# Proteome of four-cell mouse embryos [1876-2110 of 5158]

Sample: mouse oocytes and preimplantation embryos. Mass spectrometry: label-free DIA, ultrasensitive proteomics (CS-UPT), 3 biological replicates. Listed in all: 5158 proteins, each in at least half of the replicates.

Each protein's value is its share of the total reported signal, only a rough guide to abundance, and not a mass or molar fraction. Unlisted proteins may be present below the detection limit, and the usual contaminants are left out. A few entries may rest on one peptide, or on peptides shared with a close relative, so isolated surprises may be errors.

Ttyh3 (Protein tweety homolog 3) [Q6P5F7]: 62 ppm; Usp28 (Ubiquitin carboxyl-terminal hydrolase 28) [Q5I043]: 62 ppm; Derl1 (Derlin-1) [Q99J56]: 62 ppm; Rps27a (Ubiquitin-ribosomal protein eS31 fusion protein) [P62983]: 62 ppm; Polr2b (DNA-directed RNA polymerase II subunit RPB2) [Q8CFI7]: 62 ppm; Gnai1 (Guanine nucleotide-binding protein G(i) subunit alpha-1) [B2RSH2]: 62 ppm; Znf771 (Zinc finger protein 771) [Q8BJ90]: 62 ppm; Vamp8 (Vesicle-associated membrane protein 8) [O70404]: 62 ppm; Pdpr (Pyruvate dehydrogenase phosphatase regulatory subunit, mitochondrial) [Q7TSQ8]: 62 ppm; Arg1 (Arginase-1) [Q61176]: 62 ppm; Gclc (Glutamate--cysteine ligase catalytic subunit) [P97494]: 62 ppm; Gcat (2-amino-3-ketobutyrate coenzyme A ligase, mitochondrial) [O88986]: 61 ppm; Pan2 (PAN2-PAN3 deadenylation complex catalytic subunit Pan2) [Q8BGF7]: 61 ppm; Uap1l1 (UDP-N-acetylhexosamine pyrophosphorylase-like protein 1) [Q3TW96]: 61 ppm; Lmf2 (Lipase maturation factor 2) [Q8C3X8]: 61 ppm; Dclk1 (Serine/threonine-protein kinase DCLK1) [Q9JLM8]: 61 ppm; Oat (Ornithine aminotransferase, mitochondrial) [P29758]: 61 ppm; Whamm (WASP homolog-associated protein with actin, membranes and microtubules) [Q571B6]: 61 ppm; Inpp5k (Inositol polyphosphate 5-phosphatase K) [Q8C5L6]: 61 ppm; Mtatp8 (ATP synthase F(0) complex subunit 8) [P03930]: 61 ppm; Yipf4 (Protein YIPF4) [Q8C407]: 61 ppm.
Cenpv (Centromere protein V) [Q9CXS4]: 61 ppm; Clcc1 (Chloride channel CLIC-like protein 1) [Q99LI2]: 61 ppm; Unc45a (Protein unc-45 homolog A) [Q99KD5]: 61 ppm; Tmem63b (Mechanosensitive cation channel TMEM63B) [Q3TWI9]: 61 ppm; Cds1 (Phosphatidate cytidylyltransferase 1) [P98191]: 61 ppm; Rfc4 (Replication factor C subunit 4) [Q99J62]: 61 ppm; Gid4 (Glucose-induced degradation protein 4 homolog) [Q9CPY6]: 61 ppm; Micu2 (Calcium uptake protein 2, mitochondrial) [Q8CD10]: 61 ppm; Ubxn7 (UBX domain-containing protein 7) [Q6P5G6]: 61 ppm; Lamtor5 (Ragulator complex protein LAMTOR5) [Q9D1L9]: 61 ppm; Klc1 (Kinesin light chain 1) [O88447]: 61 ppm; Acbd5 (Acyl-CoA-binding domain-containing protein 5) [Q5XG73]: 61 ppm; Rps28 (Small ribosomal subunit protein eS28) [P62858]: 61 ppm; Smarca4 (SWI/SNF-related matrix-associated actin-dependent regulator of chromatin subfamily A member 4) [Q3TKT4]: 61 ppm; Gpaa1 (GPI-anchor transamidase component GPAA1) [Q9WTK3]: 61 ppm; Scfd2 (Sec1 family domain-containing protein 2) [Q8BTY8]: 61 ppm; Skic8 (Superkiller complex protein 8) [Q9ERF3]: 61 ppm; Lsm5 (U6 snRNA-associated Sm-like protein LSm5) [P62322]: 61 ppm; Acaa2 (3-ketoacyl-CoA thiolase, mitochondrial) [Q8BWT1]: 60 ppm; Cmtr1 (Cap-specific mRNA (nucleoside-2'-O-)-methyltransferase 1) [Q9DBC3]: 60 ppm; Ampd2 (AMP deaminase 2) [Q9DBT5]: 60 ppm.
Traf4 (TNF receptor-associated factor 4) [Q61382]: 60 ppm; Fmnl3 (Formin-like protein 3) [Q6ZPF4]: 60 ppm; Psmb3 (Proteasome subunit beta type-3) [Q9R1P1]: 60 ppm; Kit (Mast/stem cell growth factor receptor Kit) [P05532]: 60 ppm; G3bp1 (Ras GTPase-activating protein-binding protein 1) [P97855]: 60 ppm; Supt5h (Transcription elongation factor SPT5) [O55201]: 60 ppm; Tcf20 (Transcription factor 20) [Q9EPQ8]: 60 ppm; Elac2 (Zinc phosphodiesterase ELAC protein 2) [Q80Y81]: 60 ppm; Tfb1m (Dimethyladenosine transferase 1, mitochondrial) [Q8JZM0]: 60 ppm; Gcnt1 (Beta-1,3-galactosyl-O-glycosyl-glycoprotein beta-1,6-N-acetylglucosaminyltransferase) [Q09324]: 60 ppm; Cnot10 (CCR4-NOT transcription complex subunit 10) [Q8BH15]: 60 ppm; Ublcp1 (Ubiquitin-like domain-containing CTD phosphatase 1) [Q8BGR9]: 60 ppm; Smndc1 (Survival of motor neuron-related-splicing factor 30) [Q8BGT7]: 60 ppm; Epb41l5 (Band 4.1-like protein 5) [Q8BGS1]: 60 ppm; U2af2 (Splicing factor U2AF 65 kDa subunit) [P26369]: 60 ppm; Trim43b (Tripartite motif-containing protein 43B) [P86448]: 60 ppm; Gpcpd1 (Glycerophosphocholine phosphodiesterase GPCPD1) [Q8C0L9]: 59 ppm; Bpnt1 (3'(2'),5'-bisphosphate nucleotidase 1) [Q9Z0S1]: 59 ppm; Mtpap (Poly(A) RNA polymerase, mitochondrial) [Q9D0D3]: 59 ppm; Amfr (E3 ubiquitin-protein ligase AMFR) [Q9R049]: 59 ppm; Pttg1 (Securin) [Q9CQJ7]: 59 ppm.
Top2a (DNA topoisomerase 2-alpha) [Q01320]: 59 ppm; Rer1 (Protein RER1) [Q9CQU3]: 59 ppm; Atp2b1 (Plasma membrane calcium-transporting ATPase 1) [G5E829]: 59 ppm; Accsl (Probable inactive 1-aminocyclopropane-1-carboxylate synthase-like protein 2) [Q3UX83]: 59 ppm; Ier3ip1 (Immediate early response 3-interacting protein 1) [Q9CR20]: 59 ppm; Mtus1 (Microtubule-associated tumor suppressor 1 homolog) [Q5HZI1]: 59 ppm; Agfg1 (Arf-GAP domain and FG repeat-containing protein 1) [Q8K2K6]: 59 ppm; Gnai3 (Guanine nucleotide-binding protein G(i) subunit alpha-3) [Q9DC51]: 59 ppm; Dcxr (L-xylulose reductase) [Q91X52]: 59 ppm; Tdrd3 (Tudor domain-containing protein 3) [Q91W18]: 59 ppm; Odf2 (Outer dense fiber protein 2) [A3KGV1]: 58 ppm; C2cd5 (C2 domain-containing protein 5) [Q7TPS5]: 58 ppm; Gsto1 (Glutathione S-transferase omega-1) [O09131]: 58 ppm; Spag9 (C-Jun-amino-terminal kinase-interacting protein 4) [Q58A65]: 58 ppm; Lin7c (Protein lin-7 homolog C) [O88952]: 58 ppm; Ptpn23 (Tyrosine-protein phosphatase non-receptor type 23) [Q6PB44]: 58 ppm; Npc1 (NPC intracellular cholesterol transporter 1) [O35604]: 58 ppm; Mogs (Mannosyl-oligosaccharide glucosidase) [Q80UM7]: 58 ppm; Lsm8 (U6 snRNA-associated Sm-like protein LSm8) [Q6ZWM4]: 58 ppm; Afap1l2 (Actin filament-associated protein 1-like 2) [Q5DTU0]: 58 ppm; Pdap1 (28 kDa heat- and acid-stable phosphoprotein) [Q3UHX2]: 58 ppm.
Mff (Mitochondrial fission factor) [Q6PCP5]: 58 ppm; Sap18 (Histone deacetylase complex subunit SAP18) [O55128]: 58 ppm; Gba1 (Lysosomal acid glucosylceramidase) [P17439]: 58 ppm, seen in 2 of 3; Rpl36 (Large ribosomal subunit protein eL36) [P47964]: 58 ppm; Cpa4 (Carboxypeptidase A4) [Q6P8K8]: 58 ppm; Snap23 (Synaptosomal-associated protein 23) [O09044]: 58 ppm; Yrdc (Threonylcarbamoyl-AMP synthase) [Q3U5F4]: 58 ppm; Tprg1l (Tumor protein p63-regulated gene 1-like protein) [Q9DBS2]: 58 ppm; Dlgap5 (Disks large-associated protein 5) [Q8K4R9]: 58 ppm; Ciao1 (Probable cytosolic iron-sulfur protein assembly protein CIAO1) [Q99KN2]: 58 ppm; Golt1b (Vesicle transport protein GOT1B) [Q9CR60]: 58 ppm; Dynll1 (Dynein light chain 1, cytoplasmic) [P63168]: 58 ppm; Eps15 (Epidermal growth factor receptor substrate 15) [P42567]: 58 ppm; Vamp4 (Vesicle-associated membrane protein 4) [O70480]: 57 ppm; Cd151 (CD151 antigen) [O35566]: 57 ppm; Sf3a3 (Splicing factor 3A subunit 3) [Q9D554]: 57 ppm; Nherf1 (Na(+)/H(+) exchange regulatory cofactor NHE-RF1) [P70441]: 57 ppm; Fhad1 (Forkhead-associated domain-containing protein 1) [A6PWD2]: 57 ppm; Tax1bp1 (Tax1-binding protein 1 homolog) [Q3UKC1]: 57 ppm; Tcof1 (Treacle protein) [O08784]: 57 ppm; Vwa8 (von Willebrand factor A domain-containing protein 8) [Q8CC88]: 57 ppm.
Cpne3 (Copine-3) [Q8BT60]: 57 ppm; Hsdl2 (Hydroxysteroid dehydrogenase-like protein 2) [Q2TPA8]: 57 ppm; Fam32a (Protein FAM32A) [Q9CR80]: 57 ppm; Trip13 (Pachytene checkpoint protein 2 homolog) [Q3UA06]: 57 ppm; Opa3 (Optic atrophy 3 protein homolog) [Q505D7]: 57 ppm; Tmem43 (Transmembrane protein 43) [Q9DBS1]: 57 ppm; Fbxo7 (F-box only protein 7) [Q3U7U3]: 57 ppm; Pygb (Glycogen phosphorylase, brain form) [Q8CI94]: 57 ppm; Mcu (Calcium uniporter protein, mitochondrial) [Q3UMR5]: 57 ppm; Snrpa1 (U2 small nuclear ribonucleoprotein A') [P57784]: 57 ppm; Ndrg4 (Protein NDRG4) [Q8BTG7]: 57 ppm; Pnn (Pinin) [O35691]: 57 ppm; Sptan1 (Spectrin alpha chain, non-erythrocytic 1) [P16546]: 56 ppm; Caprin1 (Caprin-1) [Q60865]: 56 ppm; Myo1b (Unconventional myosin-Ib) [P46735]: 56 ppm; Map4k5 (Mitogen-activated protein kinase kinase kinase kinase 5) [Q8BPM2]: 56 ppm; Zfyve19 (Abscission/NoCut checkpoint regulator) [Q9DAZ9]: 56 ppm; Ptpn21 (Tyrosine-protein phosphatase non-receptor type 21) [Q62136]: 56 ppm; Nudcd2 (NudC domain-containing protein 2) [Q9CQ48]: 56 ppm; Laptm4a (Lysosomal-associated transmembrane protein 4A) [Q60961]: 56 ppm; Fasn (Fatty acid synthase) [P19096]: 56 ppm.
Rbm27 (RNA-binding protein 27) [Q5SFM8]: 56 ppm; Txlna (Alpha-taxilin) [Q6PAM1]: 56 ppm; Arpc1a (Actin-related protein 2/3 complex subunit 1A) [Q9R0Q6]: 56 ppm; Nop56 (Nucleolar protein 56) [Q9D6Z1]: 56 ppm; Stg (Uncharacterized protein C6orf15 homolog) [Q8BM15]: 56 ppm; Adgrg1 (Adhesion G-protein coupled receptor G1) [Q8K209]: 56 ppm; Rbm12 (RNA-binding protein 12) [Q8R4X3]: 56 ppm; Pigt (GPI-anchor transamidase component PIGT) [Q8BXQ2]: 56 ppm; Etfdh (Electron transfer flavoprotein-ubiquinone oxidoreductase, mitochondrial) [Q921G7]: 56 ppm; Serpina3k (Serine protease inhibitor A3K) [P07759]: 56 ppm; Snrpb/Snrpn (Small nuclear ribonucleoprotein-associated protein B) [P27048]: 56 ppm; Lars2 (Probable leucine--tRNA ligase, mitochondrial) [Q8VDC0]: 56 ppm; Stx16 (Syntaxin-16) [Q8BVI5]: 56 ppm; Smarce1 (SWI/SNF-related matrix-associated actin-dependent regulator of chromatin subfamily E member 1) [O54941]: 56 ppm; Tprn (Taperin) [A2AI08]: 55 ppm; Rnf17 (RING finger protein 17) [Q99MV7]: 55 ppm, seen in 2 of 3; Ppp1cc (Serine/threonine-protein phosphatase PP1-gamma catalytic subunit) [P63087]: 55 ppm; Tdp1 (Tyrosyl-DNA phosphodiesterase 1) [Q8BJ37]: 55 ppm; Zc3hav1 (Zinc finger CCCH-type antiviral protein 1) [Q3UPF5]: 55 ppm; Rap1gds1 (Rap1 GTPase-GDP dissociation stimulator 1) [E9Q912]: 55 ppm; Sf1 (Splicing factor 1) [Q64213]: 55 ppm.
Wars2 (Tryptophan--tRNA ligase, mitochondrial) [Q9CYK1]: 55 ppm; Sp110 (Sp110 nuclear body protein) [Q8BVK9]: 55 ppm; Gnl1 (Guanine nucleotide-binding protein-like 1) [P36916]: 55 ppm; Sars2 (Serine--tRNA ligase, mitochondrial) [Q9JJL8]: 55 ppm; Pcyox1 (Prenylcysteine oxidase 1) [Q9CQF9]: 55 ppm; Psmc5 (26S proteasome regulatory subunit 8) [P62196]: 55 ppm; Srrt (Serrate RNA effector molecule homolog) [Q99MR6]: 55 ppm; Ube4b (Ubiquitin conjugation factor E4 B) [Q9ES00]: 55 ppm; Carmil1 (F-actin-uncapping protein LRRC16A) [Q6EDY6]: 55 ppm; Aprt (Adenine phosphoribosyltransferase) [P08030]: 55 ppm; Msra (Mitochondrial peptide methionine sulfoxide reductase) [Q9D6Y7]: 55 ppm; Tmem230 (Transmembrane protein 230) [Q8CIB6]: 55 ppm; Uqcr10 (Cytochrome b-c1 complex subunit 9) [Q8R1I1]: 55 ppm; Kdm1b (Lysine-specific histone demethylase 1B) [Q8CIG3]: 55 ppm; Rnf170 (E3 ubiquitin-protein ligase RNF170) [Q8CBG9]: 55 ppm; Srsf9 (Serine/arginine-rich splicing factor 9) [Q9D0B0]: 55 ppm; Lancl2 (LanC-like protein 2) [Q9JJK2]: 55 ppm; Casp3 (Caspase-3) [P70677]: 55 ppm; Ddhd1 (Phospholipase DDHD1) [Q80YA3]: 55 ppm; Aldh1l1 (Cytosolic 10-formyltetrahydrofolate dehydrogenase) [Q8R0Y6]: 55 ppm; Rpl37 (Large ribosomal subunit protein eL37) [Q9D823]: 55 ppm.
Hcfc1 (Host cell factor 1) [Q61191]: 55 ppm; Rela (Transcription factor p65) [Q04207]: 55 ppm; Wipf2 (WAS/WASL-interacting protein family member 2) [Q6PEV3]: 54 ppm; Dpcd (Protein DPCD) [Q8BPA8]: 54 ppm; Gins3 (DNA replication complex GINS protein PSF3) [Q9CY94]: 54 ppm; Actl6a (Actin-like protein 6A) [Q9Z2N8]: 54 ppm; Mtmr2 (Phosphatidylinositol-3,5-bisphosphate 3-phosphatase MTMR2) [Q9Z2D1]: 54 ppm; Tollip (Toll-interacting protein) [Q9QZ06]: 54 ppm; Amdhd2 (N-acetylglucosamine-6-phosphate deacetylase) [Q8JZV7]: 54 ppm; Hax1 (HCLS1-associated protein X-1) [O35387]: 54 ppm; Os9 (Protein OS-9) [Q8K2C7]: 54 ppm; Ccar1 (Cell division cycle and apoptosis regulator protein 1) [Q8CH18]: 54 ppm; Dctpp1 (dCTP pyrophosphatase 1) [Q9QY93]: 54 ppm; Suz12 (Polycomb protein Suz12) [Q80U70]: 54 ppm; Mfn1 (Mitofusin-1) [Q811U4]: 54 ppm; Tmem9 (Proton-transporting V-type ATPase complex assembly regulator TMEM9) [Q9CR23]: 54 ppm; Phpt1 (14 kDa phosphohistidine phosphatase) [Q9DAK9]: 54 ppm; Ddhd2 (Triacylglycerol hydrolase DDHD2) [Q80Y98]: 54 ppm; Asz1 (Ankyrin repeat, SAM and basic leucine zipper domain-containing protein 1) [Q8VD46]: 54 ppm; Timm50 (Mitochondrial import inner membrane translocase subunit TIM50) [Q9D880]: 54 ppm; Mavs (Mitochondrial antiviral-signaling protein) [Q8VCF0]: 54 ppm.
Hdhd2 (Haloacid dehalogenase-like hydrolase domain-containing protein 2) [Q3UGR5]: 54 ppm; Nup35 (Nucleoporin NUP35) [Q8R4R6]: 54 ppm; Cops7b (COP9 signalosome complex subunit 7b) [Q8BV13]: 54 ppm; Bcl2l13 (Bcl-2-like protein 13) [P59017]: 54 ppm; Polr2f (DNA-directed RNA polymerases I, II, and III subunit RPABC2) [P61219]: 54 ppm; Nup88 (Nuclear pore complex protein Nup88) [Q8CEC0]: 54 ppm; Rplp1 (Large ribosomal subunit protein P1) [P47955]: 53 ppm; Tmed4 (Transmembrane emp24 domain-containing protein 4) [Q8R1V4]: 53 ppm; Ssr1 (Translocon-associated protein subunit alpha) [Q9CY50]: 53 ppm; Ptma (Prothymosin alpha) [P26350]: 53 ppm; Ergic3 (Endoplasmic reticulum-Golgi intermediate compartment protein 3) [Q9CQE7]: 53 ppm; L2hgdh (L-2-hydroxyglutarate dehydrogenase, mitochondrial) [Q91YP0]: 53 ppm; Cers2 (Ceramide synthase 2) [Q924Z4]: 53 ppm; Mthfs (5-formyltetrahydrofolate cyclo-ligase) [Q9D110]: 53 ppm; Ccs (Copper chaperone for superoxide dismutase) [Q9WU84]: 53 ppm; Tacc1 (Transforming acidic coiled-coil-containing protein 1) [Q6Y685]: 53 ppm; Esrp2 (Epithelial splicing regulatory protein 2) [Q8K0G8]: 53 ppm, seen in 2 of 3; Prc1 (Protein regulator of cytokinesis 1) [Q99K43]: 53 ppm; Rbm25 (RNA-binding protein 25) [B2RY56]: 53 ppm; Chchd2 (Coiled-coil-helix-coiled-coil-helix domain-containing protein 2) [Q9D1L0]: 53 ppm; Usp8 (Ubiquitin carboxyl-terminal hydrolase 8) [Q80U87]: 53 ppm.
Helz (Probable helicase with zinc finger domain) [Q6DFV5]: 53 ppm; Cttnbp2nl (CTTNBP2 N-terminal-like protein) [Q99LJ0]: 53 ppm; Hectd3 (E3 ubiquitin-protein ligase HECTD3) [Q3U487]: 53 ppm; Rnf25 (E3 ubiquitin-protein ligase RNF25) [Q9QZR0]: 53 ppm; Lrrfip2 (Leucine-rich repeat flightless-interacting protein 2) [Q91WK0]: 53 ppm; Focad (Focadhesin) [A2AKG8]: 53 ppm; Nptn (Neuroplastin) [P97300]: 53 ppm; Slc35f6 (Solute carrier family 35 member F6) [Q8VE96]: 53 ppm; Rps17 (Small ribosomal subunit protein eS17) [P63276]: 53 ppm; Rps27 (Small ribosomal subunit protein eS27) [Q6ZWU9]: 52 ppm; Lsm14a (Protein LSM14 homolog A) [Q8K2F8]: 52 ppm; Fam177a1 (Protein FAM177A1) [Q8BR63]: 52 ppm; Phactr4 (Phosphatase and actin regulator 4) [Q501J7]: 52 ppm; Pdxk (Pyridoxal kinase) [Q8K183]: 52 ppm; Sco1 (Protein SCO1 homolog, mitochondrial) [Q5SUC9]: 52 ppm; Bnip1 (Vesicle transport protein SEC20) [Q6QD59]: 52 ppm; Sgpl1 (Sphingosine-1-phosphate lyase 1) [Q8R0X7]: 52 ppm; Naxd (ATP-dependent (S)-NAD(P)H-hydrate dehydratase) [Q9CZ42]: 52 ppm; Ppa2 (Inorganic pyrophosphatase 2, mitochondrial) [Q91VM9]: 52 ppm; Specc1l (Cytospin-A) [Q2KN98]: 52 ppm; Pwp1 (Periodic tryptophan protein 1 homolog) [Q99LL5]: 52 ppm.
H1-5 (Histone H1.5) [P43276]: 52 ppm; Krt19 (Keratin, type I cytoskeletal 19) [P19001]: 52 ppm, seen in 2 of 3; Gpx4 (Phospholipid hydroperoxide glutathione peroxidase GPX4) [O70325]: 52 ppm; Ube2a (Ubiquitin-conjugating enzyme E2 A) [Q9Z255]: 52 ppm.